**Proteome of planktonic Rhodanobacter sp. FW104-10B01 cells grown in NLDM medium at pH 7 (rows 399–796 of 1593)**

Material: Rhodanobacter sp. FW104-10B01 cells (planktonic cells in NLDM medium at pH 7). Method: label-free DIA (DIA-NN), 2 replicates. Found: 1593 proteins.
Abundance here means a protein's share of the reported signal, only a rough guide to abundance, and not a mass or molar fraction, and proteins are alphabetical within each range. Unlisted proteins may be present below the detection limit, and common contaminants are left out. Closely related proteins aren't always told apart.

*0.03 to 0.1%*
Acetyl-coenzyme A carboxylase carboxyl transferase subunit alpha (accA); Multidrug efflux pump subunit AcrA (acrA); Alginate biosynthesis transcriptional regulatory protein AlgB (algB); Beta-lactamase (ampC_1); Asparagine synthetase B [glutamine-hydrolyzing] (asnB_1); Cytochrome c4 (cc4_1); Chemotaxis protein CheY (cheY); Phosphopantetheine adenylyltransferase (coaD); Transcriptional regulatory protein CreB (creB); putative cold shock protein A (cspA_1); Dipeptidyl aminopeptidase 4 (dap4); Cell division protein DedD (dedD); der_1; Thiol:disulfide interchange protein DsbA (dsbA_2); Thiol:disulfide interchange protein DsbC (dsbC); Ferrous iron permease EfeU (efeU_1); Type II secretion system protein E (epsE_1); Electron transfer flavoprotein subunit alpha (etfA_2); Biopolymer transport protein ExbB (exbB_2); I_FW104-10B01 Beta-hexosaminidase (exo); 3-hydroxyacyl-[acyl-carrier-protein] dehydratase FabZ (fabZ_1); Long-chain-fatty-acid--CoA ligase (fadD); hypothetical protein (FHOMJJCM_00048); hypothetical protein (FHOMJJCM_00416); putative S-adenosylmethionine-dependent methyltransferase/MSMEI_2290 (FHOMJJCM_00569); hypothetical protein (FHOMJJCM_00865); hypothetical protein (FHOMJJCM_00893); hypothetical protein (FHOMJJCM_01424); hypothetical protein (FHOMJJCM_01593); hypothetical protein (FHOMJJCM_02070).
Bacterial leucyl aminopeptidase (FHOMJJCM_02135); hypothetical protein (FHOMJJCM_02285); hypothetical protein (FHOMJJCM_02557); Alpha-xylosidase BoGH31A (FHOMJJCM_02683); hypothetical protein (FHOMJJCM_02923); hypothetical protein (FHOMJJCM_02924); hypothetical protein (FHOMJJCM_02925); hypothetical protein (FHOMJJCM_03066); hypothetical protein (FHOMJJCM_03189); hypothetical protein (FHOMJJCM_03457); hypothetical protein (FHOMJJCM_03539); hypothetical protein (FHOMJJCM_03576); Cell division protein FtsZ (ftsZ); Glucokinase (glk_1); Glutamine--fructose-6-phosphate aminotransferase [isomerizing] (glmS_1); Nitrogen regulatory protein P-II 2 (glnK); UTP--glucose-1-phosphate uridylyltransferase (gtaB); RNA-binding protein Hfq (hfq); Histidine--tRNA ligase (hisS); Homogentisate 1,2-dioxygenase (hmgA); Urocanate hydratase (hutU); Integration host factor subunit alpha (ihfA); Outer-membrane lipoprotein carrier protein (lolA); Diaminopimelate decarboxylase (lysA_1); Multidrug resistance protein MdtA (mdtA_3); Methionine--tRNA ligase (metG); Cell division topological specificity factor (minE); putative phospholipid ABC transporter-binding protein MlaD (mlaD); Acyl-CoA dehydrogenase (mmgC_2); Phenol hydroxylase P5 protein (mphP).
Transcriptional regulator MraZ (mraZ); NADH-quinone oxidoreductase chain 2 (nqo2); NADH-quinone oxidoreductase subunit F (nuoF); Poly(A) polymerase I (pcnB); Pyruvate dehydrogenase E1 component subunit alpha (pdhA); putative dipeptidase PepE (pepE); Aminopeptidase N (pepN_2); Phosphoglycerate kinase (pgk); P-protein (pheA); 2-methylisocitrate lyase (prpB_1); Ribose-phosphate pyrophosphokinase (prs); Phosphate-binding protein PstS 1 (pstS1); Phosphoribosylformylglycinamidine cyclo-ligase (purM); Orotate phosphoribosyltransferase (pyrE_2); 6,7-dimethyl-8-ribityllumazine synthase (ribH); putative malonic semialdehyde reductase RutE (rutE); TRAP-T-associated universal stress protein TeaD (teaD_2); Metalloprotease TldD (tldD); Tryptophan--tRNA ligase (trpS); Tyrosine--tRNA ligase (tyrS); Glucose 1-dehydrogenase 2 (ycdF_1); Ribosome-binding ATPase YchF (ychF); Elongation factor P-like protein (yeiP); 30S ribosomal protein S1 (ypfD).

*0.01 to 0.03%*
Acetyl-/propionyl-coenzyme A carboxylase alpha chain (accA1); Biotin carboxyl carrier protein of acetyl-CoA carboxylase (accB); Acetyl-coenzyme A carboxylase carboxyl transferase subunit beta (accD); Multidrug efflux pump subunit AcrB (acrB); HTH-type transcriptional regulator AcrR (acrR); Acetyl-coenzyme A synthetase (acs); putative acrylyl-CoA reductase AcuI (acuI); Adenosine kinase (adoK); Agmatine deiminase (aguA); Aldehyde reductase Ahr (ahr); Alanine dehydrogenase (ald); Alginate biosynthesis protein AlgA (algA); Alcohol dehydrogenase [acceptor] (alkJ); Anthranilate 1,2-dioxygenase system ferredoxin--NAD(+) reductase component (andAa); Copper-containing nitrite reductase (aniA_1); Transcriptional activator protein Anr (anr_1); L-asparaginase 1 (ansA); Acetylglutamate kinase (argB); N-acetylornithine carbamoyltransferase (argF'); Argininosuccinate synthase (argG); Undecaprenyl phosphate-alpha-4-amino-4-deoxy-L-arabinose arabinosyl transferase (arnT_3); 3-phosphoshikimate 1-carboxyvinyltransferase (aroA); Shikimate dehydrogenase (NADP(+)) (aroE); Phospho-2-dehydro-3-deoxyheptonate aldolase (aroH).
Antibiotic efflux pump outer membrane protein ArpC (arpC); Succinylornithine transaminase/acetylornithine aminotransferase (aruC); Putative peroxiredoxin bcp (bcp_3); Beta-barrel assembly-enhancing protease (bepA_11); Beta-barrel assembly-enhancing protease (bepA_3); Beta-barrel assembly-enhancing protease (bepA_5); Bacterioferritin (bfr_2); Malonyl-[acyl-carrier protein] O-methyltransferase (bioC_2); HTH-type transcriptional repressor BluR (bluR); N-acetyl-alpha-D-glucosaminyl L-malate synthase (bshA_1); Vitamin B12 transporter BtuB (btuB_5); Carboxylesterase A (caeA); Coniferyl aldehyde dehydrogenase (calB); Cytochrome c-type biogenesis protein CcmH (ccmH_2); Cytochrome c551 peroxidase (ccpA_2); Chemotaxis protein methyltransferase (cheR); Chemotaxis protein CheV (cheV); Chemotaxis protein CheW (cheW_3); Chromate reductase (chrR_1); Colicin I receptor (cirA_4); Carboxymethylenebutenolidase (clcD); Coenzyme A biosynthesis bifunctional protein CoaBC (coaBC); Magnesium and cobalt efflux protein CorC (corC_1); 2',3'-cyclic-nucleotide 2'-phosphodiesterase/3'-nucleotidase (cpdB).
Short-chain-enoyl-CoA hydratase (crt); Cysteine--tRNA ligase (cysS); Alanine racemase, catabolic (dadX); 2,3,4,5-tetrahydropyridine-2,6-dicarboxylate N-succinyltransferase (dapD); O-ureido-L-serine synthase (dcsD); D-alanine--D-alanine ligase (ddl); ATP-dependent RNA helicase DeaD (deaD); Transcriptional regulatory protein DegU (degU_2); Dihydrofolate reductase type 3 (dhfrIII); Chromosomal replication initiator protein DnaA (dnaA); Dipeptidyl-peptidase 5 (dpp5_1); DNA protection during starvation protein (dps_2); Daunorubicin/doxorubicin resistance ATP-binding protein DrrA (drrA_1); Thiol:disulfide interchange protein DsbA (dsbA_1); Multidrug export protein EmrA (emrA_2); Multidrug export protein EmrA (emrA_3); Type II secretion system protein F (epsF_2); era_2; Carboxylesterase 2 (estB_1); Biopolymer transport protein ExbB (exbB_3); 3-oxoacyl-[acyl-carrier-protein] synthase 2 (fabF_1); 3-ketoacyl-CoA thiolase (fadI); Fructose-1,6-bisphosphatase class 1 (fbp_1); FK506-binding protein (fbp_2).
Fe(2+) transporter FeoB (feoB); Signal recognition particle protein (ffh); hypothetical protein (FHOMJJCM_00029); 6-phosphogluconate dehydrogenase, NAD(+)-dependent, decarboxylating (FHOMJJCM_00106); putative zinc protease (FHOMJJCM_00140); putative zinc protease (FHOMJJCM_00141); Sulfide-quinone reductase (FHOMJJCM_00153); hypothetical protein (FHOMJJCM_00239); hypothetical protein (FHOMJJCM_00267); hypothetical protein (FHOMJJCM_00290); hypothetical protein (FHOMJJCM_00311); hypothetical protein (FHOMJJCM_00325); hypothetical protein (FHOMJJCM_00471); hypothetical protein (FHOMJJCM_00530); hypothetical protein (FHOMJJCM_00547); hypothetical protein (FHOMJJCM_00554); putative glycosyltransferase (FHOMJJCM_00581); hypothetical protein (FHOMJJCM_00583); hypothetical protein (FHOMJJCM_00647); hypothetical protein (FHOMJJCM_00748); hypothetical protein (FHOMJJCM_00766); hypothetical protein (FHOMJJCM_00789); hypothetical protein (FHOMJJCM_00818); hypothetical protein (FHOMJJCM_01020).
putative FAD-linked oxidoreductase (FHOMJJCM_01055); hypothetical protein (FHOMJJCM_01068); hypothetical protein (FHOMJJCM_01105); hypothetical protein (FHOMJJCM_01108); hypothetical protein (FHOMJJCM_01208); hypothetical protein (FHOMJJCM_01223); hypothetical protein (FHOMJJCM_01251); hypothetical protein (FHOMJJCM_01306); hypothetical protein (FHOMJJCM_01358); Putative peroxiredoxin (FHOMJJCM_01484); 2-oxoglutaramate amidase (FHOMJJCM_01517); D-(-)-3-hydroxybutyrate oligomer hydrolase (FHOMJJCM_01533); N-carbamoyl-D-amino acid hydrolase (FHOMJJCM_01614); hypothetical protein (FHOMJJCM_01616); hypothetical protein (FHOMJJCM_01652); hypothetical protein (FHOMJJCM_01669); hypothetical protein (FHOMJJCM_01812); hypothetical protein (FHOMJJCM_01903); Succinyl-CoA:acetate CoA-transferase (FHOMJJCM_01990); hypothetical protein (FHOMJJCM_02008); hypothetical protein (FHOMJJCM_02029); hypothetical protein (FHOMJJCM_02141); hypothetical protein (FHOMJJCM_02147); Methylmalonyl-CoA carboxyltransferase 12S subunit (FHOMJJCM_02243).
putative enoyl-CoA hydratase echA17 (FHOMJJCM_02257); hypothetical protein (FHOMJJCM_02263); PhoH-like protein (FHOMJJCM_02280); hypothetical protein (FHOMJJCM_02334); hypothetical protein (FHOMJJCM_02361); hypothetical protein (FHOMJJCM_02375); hypothetical protein (FHOMJJCM_02402); hypothetical protein (FHOMJJCM_02486); hypothetical protein (FHOMJJCM_02505); hypothetical protein (FHOMJJCM_02534); hypothetical protein (FHOMJJCM_02569); hypothetical protein (FHOMJJCM_02570); hypothetical protein (FHOMJJCM_02590); hypothetical protein (FHOMJJCM_02706); hypothetical protein (FHOMJJCM_02749); hypothetical protein (FHOMJJCM_02751); hypothetical protein (FHOMJJCM_02766); hypothetical protein (FHOMJJCM_02895); hypothetical protein (FHOMJJCM_02921); hypothetical protein (FHOMJJCM_02944); hypothetical protein (FHOMJJCM_02996); hypothetical protein (FHOMJJCM_03049); Fatty acid-binding protein (FHOMJJCM_03075); hypothetical protein (FHOMJJCM_03090).
hypothetical protein (FHOMJJCM_03135); hypothetical protein (FHOMJJCM_03165); hypothetical protein (FHOMJJCM_03280); hypothetical protein (FHOMJJCM_03307); Cytochrome c-555 (FHOMJJCM_03330); hypothetical protein (FHOMJJCM_03339); hypothetical protein (FHOMJJCM_03426); Iron-sulfur cluster carrier protein (FHOMJJCM_03470); hypothetical protein (FHOMJJCM_03475); hypothetical protein (FHOMJJCM_03479); Adenosine monophosphate-protein transferase SoFic (fic_1); RNA polymerase sigma factor FliA (fliA); Flagellar motor switch protein FliM (fliM); Flagellar motor switch protein FliN (fliN); Dihydroneopterin aldolase (folB); Dihydrofolate synthase/folylpolyglutamate synthase (folC); Bifunctional protein FolD protein (folD); GTP cyclohydrolase 1 (folE_2); Cell division protein FtsA (ftsA_1); ATP-dependent zinc metalloprotease FtsH (ftsH_2); DNA translocase FtsK (ftsK); Cell division protein FtsN (ftsN); L-fucose-proton symporter (fucP_1); Fumarate hydratase class I, aerobic (fumA).
Ferric uptake regulation protein (fur); Glutamyl-tRNA(Gln) amidotransferase subunit A (gatA_1); Glycine cleavage system transcriptional repressor (gcvR); Phosphoglucosamine mutase (glmM); Bifunctional protein GlmU (glmU); Thiosulfate sulfurtransferase GlpE (glpE); Glutamate--tRNA ligase (gltX); Glycine--tRNA ligase alpha subunit (glyQ); Phosphoheptose isomerase (gmhA); Phosphoglycolate phosphatase (gph_2); 2,3-bisphosphoglycerate-dependent phosphoglycerate mutase (gpmA_1); 2,3-bisphosphoglycerate-dependent phosphoglycerate mutase (gpmA_2); Glycerol-3-phosphate dehydrogenase (gpsA); Transcription elongation factor GreA (greA); Glutaredoxin 3 (grxC); Glutathione synthetase (gshB); Glutathione S-transferase (gst); Glutathione S-transferase GST-6.0 (gstB_2); Delta-aminolevulinic acid dehydratase (hemB); Porphobilinogen deaminase (hemC); Uroporphyrinogen decarboxylase (hemE); Glutamate-1-semialdehyde 2,1-aminomutase (hemL); Modulator of FtsH protease HflK (hflK_1); Modulator of FtsH protease HflK (hflK_2).
Histidinol-phosphatase (hisN); Hypoxanthine-guanine phosphoribosyltransferase (hpt); 33 kDa chaperonin (hslO); Protease HtpX (htpX_2); Histidine ammonia-lyase (hutH); Integration host factor subunit beta (ihfB); Translation initiation factor IF-1 (infA); Octaprenyl diphosphate synthase (ispB); 4-hydroxy-3-methylbut-2-en-1-yl diphosphate synthase (flavodoxin) (ispG); 2-dehydro-3-deoxyphosphooctonate aldolase (kdsA); Arabinose 5-phosphate isomerase KdsD (kdsD_1); Arabinose 5-phosphate isomerase KdsD (kdsD_2); Kojibiose phosphorylase (kojP); Tryptophan 2,3-dioxygenase (kynA); Kynureninase (kynU); Lipopolysaccharide assembly protein B (lapB_3); Lipopolysaccharide assembly protein B (lapB_5); Elongation factor 4 (lepA); Signal peptidase I (lepB); Leucine--tRNA ligase (leuS); Lipopolysaccharide export system protein LptA (lptA); LPS-assembly lipoprotein LptE (lptE); Acyl-[acyl-carrier-protein]--UDP-N-acetylglucosam ine O-acyltransferase (lpxA); UDP-3-O-acyl-N-acetylglucosamine deacetylase (lpxC).
Low specificity L-threonine aldolase (ltaE); 5,10-methylenetetrahydrofolate reductase (metF); putative phospholipid-binding lipoprotein MlaA (mlaA); putative phospholipid import ATP-binding protein MlaF (mlaF); UDP-N-acetylmuramate--L-alanyl-gamma-D-glutamyl-m eso-2,6-diaminoheptandioate ligase (mpl); Penicillin-binding protein 1A (mrcA); Penicillin-binding protein 1B (mrcB); 5-methylthioadenosine/S-adenosylhomocysteine deaminase (mtaD); UDP-N-acetylmuramoyl-L-alanyl-D-glutamate--2,6-di aminopimelate ligase (murE); Beta-hexosaminidase (nagZ); NADPH dehydrogenase (namA); ABC transporter ATP-binding protein NatA (natA); Nitric oxide reductase subunit B (norB_2); Nitrogen assimilation regulatory protein (ntrC); NADH-quinone oxidoreductase subunit B (nuoB); NADH-quinone oxidoreductase subunit L (nuoL); N utilization substance protein B (nusB); 6-aminohexanoate-dimer hydrolase (nylB); obg; Organic hydroperoxide resistance protein OhrB (ohrB); 2-dehydropantoate 2-reductase (panE); putative chromosome-partitioning protein ParB (parB); DNA topoisomerase 4 subunit A (parC); DNA topoisomerase 4 subunit B (parE).
Protein-L-isoaspartate O-methyltransferase (pcm_3); Pyridoxine/pyridoxamine 5'-phosphate oxidase (pdxH); Xaa-Pro dipeptidase (pepQ); Cytochrome b (petB); Pyrophosphate--fructose 6-phosphate 1-phosphotransferase (pfp); Glucose-6-phosphate isomerase (pgi); Phosphoglucomutase (pgm); Acetoacetyl-CoA reductase (phaB_2); Poly(3-hydroxyalkanoate) polymerase subunit PhaE (phaE); Phosphate regulon transcriptional regulatory protein PhoB (phoB); Phosphate-specific transport system accessory protein PhoU (phoU); Type IV pilus biogenesis factor PilY1 (pilY1_2); Proline iminopeptidase (pip_2); Response regulator PleD (pleD_2); Glycerol-3-phosphate acyltransferase (plsB); Metalloprotease PmbA (pmbA); Transcriptional regulatory protein PmpR (pmpR); NAD(P) transhydrogenase subunit alpha part 1 (pntAA); Chemotaxis protein PomA (pomA); Phosphoenolpyruvate carboxylase (ppc); Peptidyl-prolyl cis-trans isomerase A (ppiA); Phosphoenolpyruvate synthase regulatory protein (ppsR); Paraquat-inducible protein B (pqiB); Peptide chain release factor 3 (prfC).
50S ribosomal protein L3 glutamine methyltransferase (prmB); Pyrroline-5-carboxylate reductase (proC_1); Prolyl tripeptidyl peptidase (ptpA); Phosphoribosylamine--glycine ligase (purD); N5-carboxyaminoimidazole ribonucleotide mutase (purE); N5-carboxyaminoimidazole ribonucleotide synthase (purK); Formate-dependent phosphoribosylglycinamide formyltransferase (purT); dTDP-4-dehydrorhamnose 3,5-epimerase (rfbC); Glucose-1-phosphate thymidylyltransferase 2 (rffH); Dodecaprenyl-phosphate galacturonate synthase (rgtE); Riboflavin biosynthesis protein RibBA (ribBA); Ribosome maturation factor RimP (rimP); 23S rRNA (guanosine-2'-O-)-methyltransferase RlmB (rlmB); 23S rRNA (uracil(1939)-C(5))-methyltransferase RlmD (rlmD); Ribosomal large subunit pseudouridine synthase D (rluD); Regulator of nucleoside diphosphate kinase (rnk); Arginase (rocF_1); Ribose-5-phosphate isomerase A (rpiA); 50S ribosomal protein L31 type B (rpmE2); 50S ribosomal protein L33 (rpmG); RNA polymerase sigma-54 factor (rpoN); 30S ribosomal protein S20 (rpsT); Ribosomal silencing factor RsfS (rsfS); Segregation and condensation protein B (scpB).
Serine 3-dehydrogenase (sdh); Outer membrane protein slp (slp_1); FKBP-type peptidyl-prolyl cis-trans isomerase SlyD (slyD_1); Chromosome partition protein Smc (smc_1); Glucitol operon repressor (srlR); Solvent efflux pump outer membrane protein SrpC (srpC_2); Stringent starvation protein A (sspA_2); 5'-nucleotidase SurE (surE); Teichoic acids export ATP-binding protein TagH (tagH); Methyl-accepting chemotaxis protein II (tar); TRAP-T-associated universal stress protein TeaD (teaD_1); Thiol peroxidase (tpx); Tryptophan synthase alpha chain (trpA); Tryptophan synthase beta chain (trpB); Anthranilate phosphoribosyltransferase (trpD); Anthranilate synthase component 1 (trpE); Uracil phosphoribosyltransferase (upp); Exodeoxyribonuclease III (xthA); Methionine aminotransferase (ybdL); Protein YceI (yceI_1); putative oxidoreductase YciK (yciK); putative lipoprotein YfhM (yfhM); General stress protein 69 (yhdN_2); putative ABC transporter ATP-binding protein YknY (yknY_1).
Cob(I)yrinic acid a,c-diamide adenosyltransferase (yvqK); Cell division protein ZapA (zapA).